**SON – Protein SON in Homo sapiens (entries 1 to 255 of 1020)**

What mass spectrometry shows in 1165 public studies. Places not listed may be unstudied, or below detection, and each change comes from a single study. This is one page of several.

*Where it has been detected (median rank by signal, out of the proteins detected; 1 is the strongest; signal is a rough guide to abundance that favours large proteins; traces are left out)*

* JJN-3 cells | #110 of 8400 (1 study)
* RC-K8 cells | #120 of 7800 (1 study)
* NCI-H929 cells | #160 of 8500 (1 study)
* iPSC-derived neuronal cells | #150 of 7600 (1 study)
* LM2 cells | #220 of 7400 (1 study)
* D283 Med cells | #290 of 9600 (1 study)
* fibroblasts (Homo sapiens with Human betaherpesvirus 5) | #250 of 6900 (1 study)
* embryoid bodies | #250 of 7200 (1 study)
* Flp-In T-REx 293 cells | #300 of 8300 (1 study)
* cultured breast cell line | #270 of 6900 (1 study)
* iPSC-derived neural cells | #300 of 8300 (1 study)
* SNU-C5 cells (Homo sapiens with Escherichia coli) | #340 of 9100 (1 study)
* SNU-C5 cells | #320 of 8000 (1 study)
* KYSE-270 cells | #330 of 8300 (1 study)
* OCI-Ly1 cells | #340 of 7900 (1 study)
* MCF7 and T47D cells | #330 of 7400 (1 study)
* testis | #300 of 5700 (1 study)
* cancer cell lines | #330 of 6900 (2 studies, 190 to 470)
* KBM-7 cells | #350 of 7500 (1 study)
* ovarian clear cell carcinoma cells | #350 of 6100 (1 study)
* acute myeloid leukemia cells | #310 of 4300 (1 study)
* 1321N1 cells | #510 of 11000 (1 study)
* GP2d cells | #390 of 6200 (1 study)
* T2 cells | #350 of 4700 (1 study)
* tumor | #400 of 6200 (1 study)
* proximal tubular epithelial cells | #410 of 6400 (1 study)
* gastric tumor tissue | #200 of 1500 (1 study)
* fibroblasts (Homo sapiens with Murine respirovirus) | #450 of 7300 (1 study)
* BT-20 cells | #480 of 8100 (1 study)
* A549-hACE2 cells | #440 of 6700 (1 study)
* N/TERT-1 keratinocytes | #450 of 6900 (1 study)
* naive pluripotent stem cells | #360 of 4300 (1 study)
* A549-hACE2 cells (Homo sapiens with Severe acute respiratory syndrome coronavirus 2) | #450 of 6700 (1 study)
* TIG-3 cells | #450 of 6700 (1 study)
* CHP-212 cells | #240 of 1900 (1 study)
* Hep3B2.1-7 cells | #450 of 6600 (1 study)
* SU.86.86 cells | #500 of 7900 (1 study)
* COR-L24 cells | #530 of 8500 (1 study)
* HSC-6 cells | #330 of 3200 (1 study)
* TEX cells | #490 of 6800 (1 study)
* MOLT-4 cells | #480 of 5600 (2 studies, 340 to 620)
* foreskin fibroblasts | #550 of 7200 (1 study)
* OV231 cells | #550 of 7200 (1 study)
* HEL92.1.7 cells | #500 of 5800 (1 study)
* TT cells | #590 of 8100 (1 study)
* HaCaT cells (Homo sapiens with Human alphaherpesvirus 1) | #500 of 5800 (1 study)
* NCI-H1568 cells | #570 of 7200 (1 study)
* LS180 cells | #710 of 11000 (1 study)
* 1BR3-hTERT cells | #600 of 7400 (1 study)
* SET-2 cells | #540 of 5900 (1 study)
* renal proximal tubular epithelial cells | #620 of 7500 (1 study)
* urothelial cells | #620 of 7500 (1 study)
* renal proximal tubular epithelial cells (Homo sapiens with BK polyomavirus) | #620 of 7500 (1 study)
* urothelial cells (Homo sapiens with BK polyomavirus) | #630 of 7500 (1 study)
* AC16 cells (Homo sapiens with Severe acute respiratory syndrome coronavirus 2) | #490 of 4400 (1 study)
* 293T cells (Homo sapiens with Severe acute respiratory syndrome coronavirus 2) | #640 of 7600 (1 study)
* UT-7 cells | #570 of 5900 (1 study)
* embryonic stem cells | #630 of 7100 (6 studies, 390 to 1900)
* SW1990 cells | #620 of 7000 (1 study)
* MEL202 R625G-DEG cells | #660 of 7900 (1 study)
* GSC456 glioblastoma stem cells | #630 of 7000 (1 study)
* prostate cancer cells | #510 of 4500 (4 studies, 260 to 760)
* low-grade serous ovarian cancer cells | #450 of 3400 (1 study)
* iPSC-derived podocytes | #460 of 3400 (1 study)
* VM-Cub-1 cells | #390 of 2400 (1 study)
* osteosarcoma cells | #670 of 7100 (1 study)
* Hs 578T cells | #610 of 5600 (2 studies, 600 to 610)
* urothelial tumoroids | #500 of 3800 (1 study)
* MD55A3 cells | #720 of 7700 (1 study)
* Huh7 cells (Homo sapiens with Severe acute respiratory syndrome coronavirus 2) | #640 of 5900 (2 studies, 590 to 680)
* PEO1 cells | #670 of 6300 (1 study)
* RERF-LC-KJ cells | #490 of 3300 (1 study)
* Flp-In 293 cells | #760 of 7700 (1 study)
* RH36 cells | #560 of 4300 (1 study)
* iPSC-derived retinal pigment epithelium | #750 of 7600 (1 study)
* T-ALL cells | #610 of 4800 (2 studies, 500 to 710)
* BeWo b30 cells | #560 of 4000 (1 study)
* HFFF2 cells (Homo sapiens with Human betaherpesvirus 5) | #730 of 6800 (1 study)
* ML-2 cells | #670 of 5800 (1 study)
* stem cell-derived cerebral organoids | #660 of 5600 (1 study)
* SIG-M5 cells | #680 of 5800 (1 study)
* SKM-1 cells | #690 of 6000 (1 study)
* Merkel cell carcinoma xenograft tumor (Homo sapiens with Mus musculus) | #930 of 11000 (1 study)
* OE33 cells | #670 of 5500 (1 study)
* LP-1 cells | #820 of 8100 (1 study)
* A673 cells | #700 of 5900 (2 studies, 90 to 1300)
* pancreatic ductal adenocarcinoma xenograft (Homo sapiens with Mus musculus) | #480 of 2800 (1 study)
* giant cell tumor of bone cells | #770 of 7000 (1 study)
* RKO cells | #710 of 5900 (7 studies, 180 to 1600)
* OVCAR-3 cells | #790 of 7300 (3 studies, 520 to 1500)
* H9 embryonic stem cells | #620 of 4600 (1 study)
* HMC3 cells | #830 of 8100 (2 studies, 650 to 1000)
* iPSC-derived astrocytes (Homo sapiens with JC polyomavirus) | #810 of 7600 (1 study)
* gastric cancer cell lines | #810 of 7500 (1 study)
* U937 cells | #720 of 5800 (5 studies, 260 to 1100)
* CD8+ CAR-T cells | #750 of 6400 (1 study)
* OCI-AML5 cells | #730 of 5900 (1 study)
* HFFF-TERT fibroblasts (Homo sapiens with Human betaherpesvirus 5) | #800 of 7000 (2 studies, 600 to 1000)
* medulloblastoma tumor | #870 of 8300 (1 study)
* Huh7 cells (Homo sapiens with MERS coronavirus) | #790 of 6900 (1 study)
* RT-112 cells | #490 of 2600 (2 studies, 440 to 540)
* breast | #800 of 6600 (2 studies, 640 to 950)
* VL-17A cells | #770 of 6100 (1 study)
* SKOV3-IP1 cells | #780 of 6300 (1 study)
* MUTZ-3 cells | #640 of 4200 (1 study)
* chronic lymphocytic leukemia cells | #630 of 4000 (2 studies, 300 to 960)
* U1 cells (Homo sapiens with Human immunodeficiency virus 1) | #790 of 6400 (1 study)
* lymphoblastoid cells | #600 of 3600 (2 studies, 390 to 800)
* kidney cortex | #310 of 960 (1 study)
* MDA-MB-468 cells | #750 of 5600 (5 studies, 600 to 1200)
* MM.1S cells | #760 of 5600 (8 studies, middle half 520 to 1600)
* fibroblasts (Homo sapiens with human cytomegalovirus) | #820 of 6600 (1 study)
* trophectoderm-like cells | #940 of 8600 (1 study)
* 451Lu cells | #640 of 4000 (1 study)
* Mono-Mac-6 cells | #790 of 6000 (1 study)
* hair shaft | #210 of 440 (1 study)
* THP-1 macrophages (Homo sapiens with Vaccinia virus) | #870 of 7200 (1 study)
* HAP1 cells | #860 of 7000 (12 studies, middle half 430 to 1200)
* iPSC-derived cardiac cells | #850 of 6800 (1 study)
* BE(2)-C cells | #890 of 7400 (1 study)
* peripheral blood mononuclear cells | #810 of 6100 (4 studies, 300 to 3100)
* RCC4 cells | #820 of 6300 (1 study)
* MM6 cells | #800 of 5900 (1 study)
* T-REx-293 cells | #880 of 7100 (2 studies, 600 to 1100)
* mammary xenograft tumor (Homo sapiens with Mus musculus) | #940 of 8100 (1 study)
* OPM-2 cells | #940 of 8100 (1 study)
* BT-549 cells | #800 of 5900 (4 studies, 560 to 2000)
* brainstem organoids | #580 of 3000 (1 study)
* SK-N-BE(2) cells (Homo sapiens with Human alphaherpesvirus 3) | #790 of 5600 (1 study)
* cultured cancer cells | #970 of 8300 (1 study)
* NB1 cells | #970 of 8300 (2 studies, 320 to 1600)
* gastric tumor stroma | #420 of 1500 (1 study)
* ERα-CALUX cells | #730 of 4700 (1 study)
* SNU-423 cells | #860 of 6600 (1 study)
* iPSC-derived cardioids | #720 of 4600 (1 study)
* A549 cells (Homo sapiens with Simian adenovirus Y25 with Severe acute respiratory syndrome coronavirus 2) | #860 of 6400 (1 study)
* OCI cells | #570 of 2900 (1 study)
* VCaP cells | #850 of 6300 (2 studies, 710 to 990)
* KG-1a cells | #840 of 6000 (1 study)
* QBI-293 cells | #900 of 7000 (1 study)
* HK-2 cells (Homo sapiens with Severe acute respiratory syndrome coronavirus 2) | #720 of 4300 (1 study)
* Expi293F cells | #640 of 3400 (1 study)
* breast cell lines | #540 of 2300 (1 study)
* PLB-985 cells | #850 of 5900 (1 study)
* glioblastoma cells | #880 of 6400 (5 studies, 490 to 2700)
* SF188 cells | #580 of 2800 (1 study)
* BJ-5ta cells | #890 of 6400 (1 study)
* SCaBER cells | #820 of 5400 (1 study)
* MAST109 cells | #1000 of 8700 (1 study)
* pancreatic neuroendocrine neoplasm | #930 of 7000 (1 study)
* Ewing sarcoma xenograft tumors (Homo sapiens with Mus musculus) | #830 of 5600 (1 study)
* U2OS cells | #800 of 5200 (18 studies, middle half 510 to 1200)
* SD-1 cells | #840 of 5700 (1 study)
* valve interstitial cells | #970 of 7600 (1 study)
* 1411H cells | #510 of 2100 (1 study)
* Mast97 cells | #1000 of 8700 (1 study)
* medulloblastoma | #980 of 7700 (2 studies, 840 to 1100)
* EOL-1 cells | #860 of 5900 (1 study)
* Burkitt lymphoma tumor | #780 of 4900 (1 study)
* HFFF2 cells | #920 of 6700 (1 study)
* A549-ACE2 cells | #850 of 5700 (3 studies, 620 to 1800)
* PL-21 cells | #860 of 5700 (1 study)
* LS1034 cells | #1000 of 7900 (1 study)
* A549-ACE2 cells (Homo sapiens with Severe acute respiratory syndrome coronavirus 2) | #860 of 5700 (3 studies, 740 to 1900)
* BPH1 cells | #460 of 1600 (1 study)
* RS4;11 cells | #880 of 5800 (1 study)
* skin tumor | #930 of 6500 (1 study)
* HEK293 Flp-In cells | #1100 of 8400 (1 study)
* CD34+ hematopoietic stem/progenitor cells | #960 of 7000 (1 study)
* aortic smooth muscle cells | #840 of 5300 (1 study)
* THP-1 cells (Homo sapiens with Semliki Forest virus) | #810 of 4900 (1 study)
* Huh7 cells (Homo sapiens with SARS coronavirus) | #930 of 6500 (1 study)
* SH-SY5Y cells | #990 of 7100 (15 studies, middle half 900 to 1300)
* SeAx cells | #700 of 3500 (1 study)
* NT2 cells | #930 of 6100 (2 studies, 510 to 1300)
* SUM159PT cells | #890 of 5600 (6 studies, 520 to 2800)
* CD4+CCR6+ T cells | #840 of 5000 (1 study)
* MCF7-TR cells | #430 of 1300 (1 study)
* neural stem cell spheroids | #620 of 2600 (1 study)
* HFFF-TERT fibroblasts | #1000 of 6900 (2 studies, 610 to 1400)
* HT-1080 cells | #960 of 6200 (4 studies, 540 to 1600)
* HEK293 cells | #950 of 6100 (43 studies, middle half 720 to 1400)
* neuroblastoma cells | #640 of 2700 (2 studies, 450 to 820)
* colon organoids | #1100 of 7500 (1 study)
* tumor pericytes | #920 of 5600 (1 study)
* 293T cells | #900 of 5400 (2 studies, 620 to 1200)
* SK-BR-3 cells | #920 of 5600 (3 studies, 770 to 1300)
* KCNR cells | #1200 of 8700 (1 study)
* intermediate monocytes | #800 of 4100 (1 study)
* HSMM-C3 cells | #800 of 4100 (1 study)
* KG-1 cells | #990 of 6000 (1 study)
* THP-1 cells | #860 of 4400 (19 studies, middle half 760 to 950)
* SK-N-SH cells (Homo sapiens with Severe acute respiratory syndrome coronavirus 2) | #880 of 4600 (1 study)
* induced pluripotent stem cells | #1100 of 7000 (20 studies, middle half 750 to 1400)
* DU145 cells | #1000 of 6200 (2 studies, 610 to 1400)
* kidney tubular epithelial cells | #1300 of 9200 (1 study)
* pancreatic cancer cells | #1000 of 6300 (3 studies, 380 to 2000)
* LGG275 astrocytoma cells | #960 of 5300 (1 study)
* HFFF-TERT fibroblasts (Homo sapiens with Vaccinia virus) | #1100 of 6900 (2 studies, 640 to 1600)
* Huh7 cells | #1100 of 7200 (11 studies, middle half 750 to 1700)
* AML blasts | #1000 of 5800 (2 studies, 930 to 1100)
* RPMI-8226 cells | #1000 of 6200 (2 studies, 640 to 1500)
* ARPE-19 cells | #1100 of 6600 (2 studies, 620 to 1600)
* K029A cells | #1100 of 6600 (1 study)
* DKFZ-BT66 cells | #1000 of 5700 (1 study)
* pericytes (Homo sapiens with Severe acute respiratory syndrome coronavirus 2) | #1100 of 6500 (1 study)
* H4 cells | #960 of 5100 (1 study)
* Caco-2 cells | #1000 of 6000 (4 studies, 670 to 1300)
* ME-1 cells | #1000 of 5800 (1 study)
* iPSC-derived astrocytes | #1100 of 6800 (4 studies, 1000 to 1900)
* DKFZ-BT40 cells | #1000 of 5600 (1 study)
* metastatic tumor | #620 of 2100 (1 study)
* fibroblasts | #1000 of 5700 (6 studies, 450 to 2300)
* Calu-3 cells | #1200 of 7400 (2 studies, 930 to 1400)
* iPS cells | #790 of 3400 (5 studies, 610 to 1500)
* KMS-34 cells | #940 of 4700 (1 study)
* HCT116 cells | #1000 of 5400 (32 studies, middle half 720 to 1200)
* OV81.2 cells | #1200 of 7200 (1 study)
* LOUCY cells | #830 of 3600 (1 study)
* LNCaP AI cells | #1100 of 6700 (1 study)
* KM12 cells | #1000 of 5500 (2 studies, 990 to 1100)
* CD4+ T cells | #1000 of 5200 (4 studies, 400 to 1100)
* peripheral blood leukemia cells | #1000 of 5600 (3 studies, 900 to 1100)
* peripheral blood AML blasts | #1000 of 5500 (1 study)
* MDA-MB-435 cells | #630 of 2000 (1 study)
* SK-MEL-239 cells | #950 of 4700 (1 study)
* bone marrow mesenchymal stem cells | #1200 of 7100 (1 study)
* Ewing sarcoma cells | #1200 of 7300 (1 study)
* HaCaT cells | #1100 of 5800 (5 studies, 510 to 1900)
* gastric tumor tissue immune cells | #570 of 1600 (1 study)
* DLD-1 cells | #910 of 4200 (8 studies, middle half 810 to 1300)
* HL-60 cells | #1100 of 5700 (3 studies, 680 to 2200)
* Patu-T cells | #740 of 2800 (1 study)
* cortical organoids | #990 of 4900 (3 studies, 700 to 1500)
* T cells | #900 of 4000 (5 studies, 460 to 1900)
* SK-MEL-28 cells | #1200 of 7000 (2 studies, 1100 to 1300)
* AMO-1 cells | #890 of 3900 (2 studies, 660 to 1100)
* K562 cells | #1100 of 5900 (23 studies, middle half 910 to 1500)
* SW620 cells | #1200 of 6500 (5 studies, 800 to 1700)
* memory T cells | #1100 of 5500 (1 study)
* UM-UC-3 cells | #930 of 4100 (2 studies, 850 to 1000)
* LPS141 cells | #1200 of 6600 (1 study)
* Kasumi-1 cells | #970 of 4500 (3 studies, 820 to 2900)
* lymphoma cell lines | #1400 of 9100 (1 study)
* MIA PaCa-2 cells | #1100 of 5600 (10 studies, middle half 640 to 1200)
* neural progenitor cells | #1200 of 6500 (4 studies, 1100 to 1500)
* honeycomb cyst airway | #870 of 3500 (1 study)
* SNU-387 cells | #1200 of 6300 (2 studies, 160 to 2200)
* Caco-2 cells (Homo sapiens with Severe acute respiratory syndrome coronavirus 2) | #1000 of 5100 (4 studies, 710 to 1300)
* HEK293T cells | #1100 of 5400 (43 studies, middle half 620 to 1400)
* lentoid bodies | #1400 of 8700 (1 study)
* NCI-H292 cells | #1200 of 6000 (1 study)
* HepG2 cells | #1200 of 6000 (20 studies, middle half 950 to 1800)
* H460 cells | #1000 of 4800 (2 studies, 890 to 1200)
* SCC-25 cells | #860 of 3300 (1 study)